**Hordeum vulgare A0A287HQG7, Succinate--CoA ligase**

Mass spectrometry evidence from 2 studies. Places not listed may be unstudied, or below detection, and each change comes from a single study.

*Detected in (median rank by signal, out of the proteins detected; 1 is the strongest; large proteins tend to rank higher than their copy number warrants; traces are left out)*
* root tip	#400 of 3900 (1 study)
* root	#620 of 1900 (1 study)
* shoot	#640 of 1800 (1 study)